Homo sapiens F2RL1 Proteinase-activated receptor 2

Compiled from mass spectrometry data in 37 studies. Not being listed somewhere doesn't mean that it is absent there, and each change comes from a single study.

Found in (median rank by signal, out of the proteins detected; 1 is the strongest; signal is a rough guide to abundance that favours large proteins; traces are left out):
• MFM223 and MDA-MB-231 cells | rank 3700 of 6900 (1 study)
• MDA-MB-231 cells | rank 3400 of 4900 (3 studies, 1600 to 4100)
• HCT116 cells | rank 4600 of 8200 (2 studies, 4400 to 4700)
• LM2 cells | rank 4300 of 7400 (1 study)
• PANC-1 cells | rank 4400 of 7200 (2 studies, 3800 to 4900)
• Calu-3 cells | rank 4500 of 7400 (1 study)
• GP2d cells | rank 4100 of 6200 (1 study)
• induced hepatocytes | rank 4100 of 5900 (1 study)
• HT-29 cells | rank 4900 of 7500 (1 study)
• Calu-3 cells (Homo sapiens with Severe acute respiratory syndrome coronavirus 2) | rank 4900 of 7400 (2 studies, 4700 to 5100)
• iPSC-derived astrocytes (Homo sapiens with JC polyomavirus) | rank 5100 of 7600 (1 study)

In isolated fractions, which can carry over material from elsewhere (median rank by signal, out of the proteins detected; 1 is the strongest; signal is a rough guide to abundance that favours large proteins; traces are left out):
• PANC-1 cells, cell surface | rank 300 of 1400 (1 study)

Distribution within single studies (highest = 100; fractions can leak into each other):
• HCC1954 cells 100, BT-549 cells 77, HCC70 cells 38, HCC1937 cells 38, down to MCF7 cells 15
• MDA-MB-157 cells 100, SUM149PT cells 62, HCC1143 cells 46, CAL-51 cells 45, down to HCC1419 cells 9

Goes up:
• alpha variant SARS-CoV-2 (7 days) vs not infected, in human Calu-3 lung adenocarcinoma cells: 1.4× (n=3)
• STM METTL3 inhibitor vs DMSO, in secreted proteins in conditioned medium of cultured human cells: 1.5× (n=4)
• STM METTL3 inhibitor vs DMSO, in cultured human cells: 2.1× (n=4)
• PFN1 overexpression vs empty vector, in human NCI-H1299 lung adenocarcinoma cells: 2.7× (n=3)
• KRAS G13D vs wild-type KRAS expression, in human HEK293 Flp-In T-REx cells with tetracycline-induced KRAS-APEX2 fusion: 1.8× (n=3)
• 10 mM FAC vs untreated, in human Huh7 hepatoma cells: 3.6× (n=4)
• 1 mM FAC with copper vs untreated, in human Huh7 hepatoma cells: 1.8× (n=4)
• 10 mM FAC with copper vs untreated, in human Huh7 hepatoma cells: 4.1× (n=4)
• serum starvation (0.01% FBS, 1 day) vs complete medium, in proliferative early-passage human IMR90 lung fibroblasts: 1.8× (n=3)
• induced hepatocytes vs iPSCs, both control, in induced hepatocytes differentiated from human iPSCs in culture vs human induced pluripotent stem cells: 2.6× (n=5)
• day 11 of differentiation vs day 0 iPSCs, in human Ff-I01 iPSCs differentiated into hepatocyte-like cells in 2D culture: 1.6× (n=3)
• day 13 of differentiation vs day 0 iPSCs, in human Ff-I01 iPSCs differentiated into hepatocyte-like cells in 2D culture: 6.6× (n=3)
• day 17 of differentiation vs day 0 iPSCs, in human Ff-I01 iPSCs differentiated into hepatocyte-like cells in 2D culture: 18× (n=2)
• day 21 of differentiation vs day 0 iPSCs, in human Ff-I01 iPSCs differentiated into hepatocyte-like cells in 2D culture: 15× (n=3)
• PLXNB2 siRNA knockdown vs control siRNA, both as clusters, in human MDA-MB-231 breast cancer cells: 1.6× (n=3)
• palbociclib (7 days) vs DMSO, in serum-containing medium, in human MDA-MB-231 breast cancer cells: 3.1× (n=2)
• palbociclib (7 days) vs DMSO, serum-free medium for the last 24 h, in human MDA-MB-231 breast cancer cells: 1.3× (n=3)
• radioresistant vs parental (radiosensitive), in human MDA-MB-231 triple-negative breast cancer cells: 3× (n=3)
• 500 nM brequinar (7 days) vs DMSO, in human PaTu-8902 pancreatic cancer cells: 1.5× (n=3)
• 5 uM brequinar (7 days) vs DMSO, in human PaTu-8902 pancreatic cancer cells: 1.3× (n=3)
• chloroquine vs untreated, in small extracellular vesicles from human triple-negative breast cancer cells: 1.6× (n=3)
• chloroquine vs untreated, both in MAP1LC3B knockout, in small extracellular vesicles from human triple-negative breast cancer cells: 1.8× (n=2)

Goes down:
• SARS-CoV-2 infection (24 h) vs mock, in human Calu-3 cells: 1.4× (n=3)
• covalent PIN1 inhibitor CL41 vs DMSO, in cultured human cells: 1.7× (n=2)
• covalent PIN1 inhibitor CL71 vs DMSO, in cultured human cells: 1.5× (n=2)
• replicative senescent vs proliferative, both ATP-supplemented, in NP-40-insoluble fraction of human IMR90 lung fibroblasts: 1.9× (n=4)
• WEHI-092 (10 µM, 24 h) vs DMSO, in human MDA-MB-231 breast cancer cells: 1.6× (n=4)
• IFN-γ (24 h) vs no IFN-γ, both with negative control siRNA, in human NCI-H1944 lung adenocarcinoma cells: 1.5× (n=3)
• IFN-γ (48 h) vs no IFN-γ, both with negative control siRNA, in human NCI-H1944 lung adenocarcinoma cells: 2× (n=3)
• IFN-γ (48 h) vs no IFN-γ, both with PTP4A1 siRNA, in human NCI-H1944 lung adenocarcinoma cells: 1.4× (n=3)
• RMC-7977 (24 h) vs DMSO, in human PANC-1 pancreatic cancer cells: 1.8× (n=3)
• RMC-7977 (168 h) vs DMSO, in human PANC-1 pancreatic cancer cells: 2.1× (n=3)

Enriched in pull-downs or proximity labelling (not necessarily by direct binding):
• biotinylated glycoproteins vs non-biotinylated background, TECPR2 mutant cells, in cell surface of human 293T cells: quantified only in MUT surface (n=4)

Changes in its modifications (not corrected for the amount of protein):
• S373 phosphorylation (P55085): RICTOR shRNA vs scrambled shRNA, both after ionizing irradiation, in human ACHN kidney cancer cells with RICTOR shRNA vs human ACHN kidney cancer cells with scrambled shRNA: 2.5× lower (n=4)
• S373 phosphorylation (P55085): cisplatin for 24 h vs untreated, V5 control cells, in human OVCAR5 ovarian cancer cells: 2.4× lower (n=4)
• S373 phosphorylation (P55085): cisplatin for 24 h vs untreated, V5-CT45 cells, in human OVCAR5 ovarian cancer cells: 2.4× lower (n=4)
• S376 phosphorylation (P55085): vvDD-IL2 vaccinia virus infection vs mock, in human PANC-1 pancreatic carcinoma cells: 1.5× lower (n=4)
• S384 phosphorylation (P55085): vvDD-IL2 vaccinia virus infection vs mock, in human PANC-1 pancreatic carcinoma cells: 1.4× lower (n=4)
• S384 phosphorylation (P55085): LB-100 (4 µM, 12 h) vs untreated, in human SW-480 colorectal adenocarcinoma cells: 2.1× higher (n=4)